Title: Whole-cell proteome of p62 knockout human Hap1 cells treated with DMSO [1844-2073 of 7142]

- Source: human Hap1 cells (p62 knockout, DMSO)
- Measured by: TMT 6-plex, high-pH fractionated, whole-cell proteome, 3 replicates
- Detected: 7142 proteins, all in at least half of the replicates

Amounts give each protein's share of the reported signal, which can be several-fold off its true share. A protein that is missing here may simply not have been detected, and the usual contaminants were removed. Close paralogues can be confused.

- OXCT1 (Succinyl-CoA:3-ketoacid coenzyme A transferase 1, mitochondrial) [0.015%]
- ACSL4 (Long-chain-fatty-acid--CoA ligase 4) [0.015%]
- CDC40 (Pre-mRNA-processing factor 17) [0.015%]
- IDH2 (Isocitrate dehydrogenase [NADP], mitochondrial) [0.015%]
- UBE2V1 (Ubiquitin-conjugating enzyme E2 variant 1) [0.015%]
- UTRN (Utrophin) [0.015%]
- ZMAT2 (Zinc finger matrin-type protein 2) [0.015%]
- TRIP10 (Cdc42-interacting protein 4) [0.015%]
- THUMPD1 (THUMP domain-containing protein 1) [0.015%]
- USP47 (Ubiquitin carboxyl-terminal hydrolase 47) [0.015%]
- PTPN2 (Tyrosine-protein phosphatase non-receptor type 2) [0.015%]
- RHEB (GTP-binding protein Rheb) [0.015%]
- DDX47 (Probable ATP-dependent RNA helicase DDX47) [0.015%]
- UQCRC2 (Cytochrome b-c1 complex subunit 2, mitochondrial) [0.015%]
- MYO10 (Unconventional myosin-X) [0.015%]
- SERPINB9 (Serpin B9) [0.015%]
- NPC2 (NPC intracellular cholesterol transporter 2) [0.015%]
- STAT1 (Signal transducer and activator of transcription 1-alpha/beta) [0.015%]
- DDI2 (Protein DDI1 homolog 2) [0.015%]
- AKR1B1 (Aldo-keto reductase family 1 member B1) [0.015%]
- GPATCH4 (G patch domain-containing protein 4) [0.015%]
- UBE2T (Ubiquitin-conjugating enzyme E2 T) [0.015%]
- GPX4 (Phospholipid hydroperoxide glutathione peroxidase GPX4) [0.015%]
- CD276 (CD276 antigen) [0.015%]
- RAB3GAP1 (Rab3 GTPase-activating protein catalytic subunit) [0.015%]
- NF1 (Neurofibromin) [0.015%]
- CIAPIN1 (Anamorsin) [0.015%]
- FIP1L1 [0.015%]
- DCUN1D5 (DCN1-like protein 5) [0.015%]
- HDGFL3 (Hepatoma-derived growth factor-related protein 3) [0.015%]
- VAT1 (Synaptic vesicle membrane protein VAT-1 homolog) [0.015%]
- MFAP1 (Microfibrillar-associated protein 1) [0.015%]
- PLOD1 (Procollagen-lysine,2-oxoglutarate 5-dioxygenase 1) [0.015%]
- ERP44 (Endoplasmic reticulum resident protein 44) [0.015%]
- GPHN (Gephyrin) [0.015%]
- NXF1 (Nuclear RNA export factor 1) [0.015%]
- AP1B1 (AP-1 complex subunit beta-1) [0.015%]
- SCML2 (Sex comb on midleg-like protein 2) [0.015%]
- NOSIP (Nitric oxide synthase-interacting protein) [0.015%]
- NDUFB11 (NADH dehydrogenase [ubiquinone] 1 beta subcomplex subunit 11, mitochondrial) [0.015%]
- PYM1 (Partner of Y14 and mago) [0.015%]
- GNA13 (Guanine nucleotide-binding protein subunit alpha-13) [0.015%]
- B4DLN1 (Mitochondrial dicarboxylate carrier) [0.015%]
- NOC2L (Nucleolar complex protein 2 homolog) [0.015%]
- PWP2 (Periodic tryptophan protein 2 homolog) [0.015%]
- FAM162A (Protein FAM162A) [0.015%]
- IKBKG (NF-kappa-B essential modulator) [0.015%]
- PFDN4 (Prefoldin subunit 4) [0.015%]
- KIF15 (Kinesin-like protein KIF15) [0.015%]
- ARHGAP18 (Rho GTPase-activating protein 18) [0.015%]
- FNTA (Protein farnesyltransferase/geranylgeranyltransferase type-1 subunit alpha) [0.015%]
- AKR1A1 (Aldo-keto reductase family 1 member A1) [0.015%]
- ZMYND8 (MYND-type zinc finger-containing chromatin reader ZMYND8) [0.015%]
- MTCL2 (Microtubule cross-linking factor 2) [0.015%]
- LCLAT1 (Lysocardiolipin acyltransferase 1) [0.015%]
- RAB35 (Ras-related protein Rab-35) [0.015%]
- NUTF2 (Nuclear transport factor 2) [0.015%]
- COPS6 (COP9 signalosome complex subunit 6) [0.015%]
- SDC2 (Syndecan-2) [0.015%]
- HSPA14 (Heat shock 70 kDa protein 14) [0.015%]
- GTSE1 (G2 and S phase-expressed protein 1) [0.015%]
- BRD2 (Bromodomain-containing protein 2) [0.015%]
- RHOG (Rho-related GTP-binding protein RhoG) [0.015%]
- EIF3K (Eukaryotic translation initiation factor 3 subunit K) [0.015%]
- PHF5A (PHD finger-like domain-containing protein 5A) [0.015%]
- DDX51 (ATP-dependent RNA helicase DDX51) [0.015%]
- CD55 (Complement decay-accelerating factor) [0.015%]
- CIT (Citron Rho-interacting kinase) [0.015%]
- SCAMP3 (Secretory carrier-associated membrane protein 3) [0.015%]
- SOD2 (Superoxide dismutase [Mn], mitochondrial) [0.015%]
- CSRP2 (Cysteine and glycine-rich protein 2) [0.015%]
- SSBP1 (Single-stranded DNA-binding protein, mitochondrial) [0.015%]
- UBE2K (Ubiquitin-conjugating enzyme E2 K) [0.015%]
- DNAJC21 (DnaJ homolog subfamily C member 21) [0.015%]
- UCHL5 (Ubiquitin carboxyl-terminal hydrolase isozyme L5) [0.015%]
- DDX20 (Probable ATP-dependent RNA helicase DDX20) [0.015%]
- BCOR (BCL-6 corepressor) [0.015%]
- ACAD9 (Complex I assembly factor ACAD9, mitochondrial) [0.015%]
- GOLM1 (Golgi membrane protein 1) [0.015%]
- LZIC (Protein LZIC) [0.015%]
- IDI1 (Isopentenyl-diphosphate Delta-isomerase 1) [0.015%]
- PUM1 (Pumilio homolog 1) [0.015%]
- AFF4 (AF4/FMR2 family member 4) [0.015%]
- KIF14 (Kinesin-like protein KIF14) [0.015%]
- CTPS2 (CTP synthase 2) [0.015%]
- DPF2 (Zinc finger protein ubi-d4) [0.015%]
- DNAJC5 (DnaJ homolog subfamily C member 5) [0.015%]
- UBE4B (Ubiquitin conjugation factor E4 B) [0.015%]
- PCM1 (Pericentriolar material 1 protein) [0.015%]
- DAZAP1 (DAZ-associated protein 1) [0.015%]
- PWP1 (Periodic tryptophan protein 1 homolog) [0.015%]
- ATP5ME (ATP synthase F(0) complex subunit e, mitochondrial) [0.015%]
- BIN1 (Myc box-dependent-interacting protein 1) [0.015%]
- NDUFA10 (NADH dehydrogenase [ubiquinone] 1 alpha subcomplex subunit 10, mitochondrial) [0.015%]
- MYOF (Myoferlin) [0.015%]
- POGLUT3 (Protein O-glucosyltransferase 3) [0.014%]
- STRN (Striatin) [0.014%]
- AASDHPPT (L-aminoadipate-semialdehyde dehydrogenase-phosphopantetheinyl transferase) [0.014%]
- VRK2 (Serine/threonine-protein kinase VRK2) [0.014%]
- EXOC5 (Exocyst complex component 5) [0.014%]
- CDH6 (Cadherin-6) [0.014%]
- NDUFAF2 (NADH dehydrogenase [ubiquinone] 1 alpha subcomplex assembly factor 2) [0.014%]
- PLOD3 (Multifunctional procollagen lysine hydroxylase and glycosyltransferase LH3) [0.014%]
- OCIAD1 (OCIA domain-containing protein 1) [0.014%]
- MPHOSPH10 (U3 small nucleolar ribonucleoprotein protein MPP10) [0.014%]
- ARPC5 (Actin-related protein 2/3 complex subunit 5) [0.014%]
- SUCLG1 (Succinate--CoA ligase [ADP/GDP-forming] subunit alpha, mitochondrial) [0.014%]
- WASL (Actin nucleation-promoting factor WASL) [0.014%]
- EIF6 (Eukaryotic translation initiation factor 6) [0.014%]
- ADK (Adenosine kinase) [0.014%]
- RAB23 (Ras-related protein Rab-23) [0.014%]
- ANKHD1 (Ankyrin repeat and KH domain-containing protein 1) [0.014%]
- WTAP (Pre-mRNA-splicing regulator WTAP) [0.014%]
- NDUFV3 (NADH dehydrogenase [ubiquinone] flavoprotein 3, mitochondrial) [0.014%]
- ATP6V1H (V-type proton ATPase subunit H) [0.014%]
- CGGBP1 (CGG triplet repeat-binding protein 1) [0.014%]
- RCL1 (RNA 3'-terminal phosphate cyclase-like protein) [0.014%]
- TRIP11 (Thyroid receptor-interacting protein 11) [0.014%]
- RPS20 (Small ribosomal subunit protein uS10) [0.014%]
- TRA2B (Transformer-2 protein homolog beta) [0.014%]
- UTP15 (U3 small nucleolar RNA-associated protein 15 homolog) [0.014%]
- CHMP4A (Charged multivesicular body protein 4A) [0.014%]
- DNAJC1 (DnaJ homolog subfamily C member 1) [0.014%]
- DPPA4 (Developmental pluripotency-associated protein 4) [0.014%]
- NT5DC1 (5'-nucleotidase domain-containing protein 1) [0.014%]
- MBD1 (Methyl-CpG-binding domain protein 1) [0.014%]
- NUDCD1 (NudC domain-containing protein 1) [0.014%]
- MRTFB (Myocardin-related transcription factor B) [0.014%]
- TXN2 (Thioredoxin, mitochondrial) [0.014%]
- PSMA2 (Proteasome subunit alpha type-2) [0.014%]
- ADD1 (Alpha-adducin) [0.014%]
- CAPN2 (Calpain-2 catalytic subunit) [0.014%]
- ARFGAP3 (ADP-ribosylation factor GTPase-activating protein 3) [0.014%]
- MYCBP (c-Myc-binding protein) [0.014%]
- HEXA (Beta-hexosaminidase subunit alpha) [0.014%]
- EPB41L5 (Band 4.1-like protein 5) [0.014%]
- KIF20B (Kinesin-like protein KIF20B) [0.014%]
- COX5A (Cytochrome c oxidase subunit 5A, mitochondrial) [0.014%]
- ACP1 (Low molecular weight phosphotyrosine protein phosphatase) [0.014%]
- NOM1 (Nucleolar MIF4G domain-containing protein 1) [0.014%]
- RPLP1 (Large ribosomal subunit protein P1) [0.014%]
- CWC27 (Spliceosome-associated protein CWC27 homolog) [0.014%]
- GTSF1 (Gametocyte-specific factor 1) [0.014%]
- TJP2 (Tight junction protein 2) [0.014%]
- ATL1 (Atlastin-1) [0.014%]
- TIA1 (Cytotoxic granule associated RNA binding protein TIA1) [0.014%]
- SORD (Sorbitol dehydrogenase) [0.014%]
- ITM2A (Integral membrane protein 2A) [0.014%]
- EXOSC7 (Exosome complex component RRP42) [0.014%]
- CAPNS1 (Calpain small subunit 1) [0.014%]
- SNU13 (NHP2-like protein 1) [0.014%]
- DFFA (DNA fragmentation factor subunit alpha) [0.014%]
- PSMB3 (Proteasome subunit beta type-3) [0.014%]
- PELP1 (Proline-, glutamic acid- and leucine-rich protein 1) [0.014%]
- PALM3 (Paralemmin-3) [0.014%]
- ITSN2 (Intersectin-2) [0.014%]
- BCCIP (BRCA2 and CDKN1A-interacting protein) [0.014%]
- GLO1 (Lactoylglutathione lyase) [0.014%]
- VPS4B (Vacuolar protein sorting-associated protein 4B) [0.014%]
- ACBD3 (Golgi resident protein GCP60) [0.014%]
- LARS2 (Leucine--tRNA ligase, mitochondrial) [0.014%]
- CDKN1B (Cyclin-dependent kinase inhibitor 1B) [0.014%]
- NHLRC2 (NHL repeat-containing protein 2) [0.014%]
- ADAM9 (Disintegrin and metalloproteinase domain-containing protein 9) [0.014%]
- EIF2B3 (Translation initiation factor eIF2B subunit gamma) [0.014%]
- CFDP1 (Craniofacial development protein 1) [0.014%]
- PSMD7 (26S proteasome non-ATPase regulatory subunit 7) [0.014%]
- LGALSL (Galectin-related protein) [0.014%]
- CNPY2 (Protein canopy homolog 2) [0.014%]
- RIOK2 (Serine/threonine-protein kinase RIO2) [0.014%]
- NUP62 (Nuclear pore glycoprotein p62) [0.014%]
- LTN1 (E3 ubiquitin-protein ligase listerin) [0.014%]
- TTF2 (Transcription termination factor 2) [0.014%]
- SKA1 (SKA complex subunit 1) [0.014%]
- KPNA6 (Importin subunit alpha-7) [0.014%]
- VPS4A (Vacuolar protein sorting-associated protein 4A) [0.014%]
- ACBD5 (Acyl-CoA-binding domain-containing protein 5) [0.014%]
- AKAP8 (A-kinase anchor protein 8) [0.014%]
- AIP (AH receptor-interacting protein) [0.014%]
- SLU7 (Pre-mRNA-splicing factor SLU7) [0.014%]
- UBE2M (NEDD8-conjugating enzyme Ubc12) [0.014%]
- GNL3L (Guanine nucleotide-binding protein-like 3-like protein) [0.014%]
- SRP9 (Signal recognition particle 9 kDa protein) [0.014%]
- ITGA6 (Integrin alpha-6) [0.014%]
- GNPDA1 (Glucosamine-6-phosphate deaminase 1) [0.014%]
- ATP6AP1 (V-type proton ATPase subunit S1) [0.014%]
- UBA3 (NEDD8-activating enzyme E1 catalytic subunit) [0.014%]
- CWC22 (Pre-mRNA-splicing factor CWC22 homolog) [0.014%]
- POLD2 (DNA polymerase delta subunit 2) [0.014%]
- CCDC59 (Thyroid transcription factor 1-associated protein 26) [0.014%]
- CSTF1 (Cleavage stimulation factor subunit 1) [0.014%]
- CENPV (Centromere protein V) [0.014%]
- LSM14A (Protein LSM14 homolog A) [0.014%]
- DARS2 (Aspartate--tRNA ligase, mitochondrial) [0.014%]
- GRWD1 (Glutamate-rich WD repeat-containing protein 1) [0.014%]
- SMS (Spermine synthase) [0.014%]
- CYP20A1 (Cytochrome P450 20A1) [0.014%]
- TCF25 (Ribosome quality control complex subunit TCF25) [0.014%]
- INSR (Insulin receptor) [0.014%]
- MON2 (Protein MON2 homolog) [0.014%]
- PARVB (Beta-parvin) [0.013%]
- P3H1 (Prolyl 3-hydroxylase 1) [0.013%]
- EMC7 (Endoplasmic reticulum membrane protein complex subunit 7) [0.013%]
- SRSF5 (Serine/arginine-rich splicing factor 5) [0.013%]
- TFG (Protein TFG) [0.013%]
- NEDD8/MDP1 (Ubiquitin-like protein NEDD8) [0.013%]
- KIF5C (Kinesin heavy chain isoform 5C) [0.013%]
- PDCD2 (Programmed cell death protein 2) [0.013%]
- STX18 (Syntaxin-18) [0.013%]
- NDUFAB1 (Acyl carrier protein, mitochondrial) [0.013%]
- SEC24A (Protein transport protein Sec24A) [0.013%]
- HIP1 (Huntingtin-interacting protein 1) [0.013%]
- TUBGCP3 (Gamma-tubulin complex component 3) [0.013%]
- ITGA4 (Integrin alpha-4) [0.013%]
- RNMT (mRNA cap guanine-N(7) methyltransferase) [0.013%]
- CSNK1G3 (Casein kinase I isoform gamma-3) [0.013%]
- SKIC2 (Superkiller complex protein 2) [0.013%]
- SNRNP40 (U5 small nuclear ribonucleoprotein 40 kDa protein) [0.013%]
- KRT18 (Keratin, type I cytoskeletal 18) [0.013%]
- SPTLC2 (Serine palmitoyltransferase 2) [0.013%]
- PSMB2 (Proteasome subunit beta type-2) [0.013%]
- MICALL1 (MICAL-like protein 1) [0.013%]
- CPSF2 (Cleavage and polyadenylation specificity factor subunit 2) [0.013%]
- RBM6 (RNA-binding protein 6) [0.013%]
- NELFA (Negative elongation factor A) [0.013%]
- SURF4 (Surfeit locus protein 4) [0.013%]
- SCYL1 (N-terminal kinase-like protein) [0.013%]
- RPS6KA1 (Ribosomal protein S6 kinase alpha-1) [0.013%]
- RCN1 (Reticulocalbin-1) [0.013%]
- TP53 (Cellular tumor antigen p53) [0.013%]